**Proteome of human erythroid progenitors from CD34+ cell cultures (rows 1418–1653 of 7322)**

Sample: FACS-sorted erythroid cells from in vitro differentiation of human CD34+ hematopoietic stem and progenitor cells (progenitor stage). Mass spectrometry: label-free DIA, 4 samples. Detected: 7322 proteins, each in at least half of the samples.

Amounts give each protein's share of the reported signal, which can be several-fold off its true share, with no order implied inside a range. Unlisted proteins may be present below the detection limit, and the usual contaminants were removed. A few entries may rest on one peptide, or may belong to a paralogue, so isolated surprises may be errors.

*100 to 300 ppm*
* ACAD9
* AP3B1
* ARHGAP4
* ATP6V1C1
* ATP6V1G1
* CBX1
* CORO1B
* CRKL
* DCXR
* EFL1
* EIF4A2
* FRG1
* FTSJ3
* GCA
* GNAS
* IK
* IKZF1
* IST1
* LUC7L
* MESD
* MYO1G
* NDUFV1
* NIPSNAP2
* OGDH
* PDAP1
* PDCD4
* PHGDH
* PHPT1
* PLEC
* PPP2R2A
* RAB13
* RANBP2
* RAVER1
* SLC25A1
* SPTLC2
* SRRM1
* STK26
* STX7
* THUMPD1
* TIPRL
* TOMM40
* TRIM25
* USP39
* ZC3H15
* ZC3HAV1

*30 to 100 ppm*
* ACO1
* ADD1
* ADD2
* ADK
* ADPRS
* ADSL
* AFG3L2
* ALDH4A1
* ALDH5A1
* AP1G1
* ARF5
* ARF6
* ARL2
* ASNS
* ATG3
* ATOX1
* ATP2A3
* ATP5MJ
* B2M
* BOP1
* BRD4
* BTK
* BUD31
* CD99
* CDK11B
* CFL2
* CHERP
* CHORDC1
* CNPY2
* COLGALT1
* COMT
* COPS4
* COPS5
* CPPED1
* CSK
* CSNK2A1
* CUL3
* CWC15
* DBI
* DCPS
* DCUN1D1
* DDX24
* DDX39A
* DHX30
* DNPH1
* DR1
* DRG1
* ECI2
* EDC4
* EIF4EBP1
* EMC1
* ENG
* FADS2
* FAH
* FAM114A2
* FIS1
* FLOT2
* FN3K
* GALNT2
* GIGYF2
* GLRX5
* GLYR1
* GPD2
* GRWD1
* GSN
* GSTK1
* GSTM1
* GTF2A1
* GTF3C4
* HDGFL2
* HLA-A
* HLA-DRA
* HLA-DRB1
* HTATSF1
* IARS2
* ITGA4
* ITGA6
* ITM2B
* KPNA6
* KTN1
* LIPA
* LOC122394732
* LPCAT3
* LRRC40
* LRRFIP1
* LSM14A
* LTC4S
* LYAR
* LZIC
* MAD2L1
* MAP3K5
* MBOAT7
* MRE11
* MRPL1
* MRPL9
* MRPS27
* MRPS28
* MRPS34
* MT2A
* MVD
* MYBBP1A
* NCBP2
* NDUFA10
* NIP7
* NLN
* NOMO3/NOMO2
* NSF
* NUP160
* NUP205
* NUP37
* NUP42
* NUP50
* OGT
* PAPSS1
* PCK2
* PDCD6
* PDE12
* PFDN1
* PICALM
* PIN4
* PITHD1
* PITPNB
* PKLR
* PNPO
* PNPT1
* PPOX
* PPP1CB
* PPP3CB
* PPP5C
* PRR5
* PSAT1
* PYCR1
* PYM1
* RAB1B
* RAB8A
* RAD18
* RAD50
* RAP1A
* RBM10
* RCOR1
* RIC8B
* RRP1
* RRP9
* RSU1
* RTN4
* SAMM50
* SAR1A
* SAR1B
* SCCPDH
* SEPTIN9
* SERPINB8
* SERPINH1
* SH3GLB1
* SLC29A1
* SLC35A4
* SLC7A5
* SMARCB1
* SMNDC1
* SNX6
* SPTBN1
* SREK1
* SRPRA
* SRSF10
* STAU1
* STT3B
* STXBP2
* TBCB
* TBCC
* THOC3
* TIMM10
* TIMM8B
* TMEM43
* TTC1
* TUBB6
* TUBG1
* TXLNA
* UBA6
* UBAP2L
* UBLCP1
* UBXN4
* UNC45A
* UQCRB
* VPS4B
* WDR12
* WDR18
* WNK1
* XPNPEP1
* XRCC1
* YME1L1
* YTHDF2
* ZNF706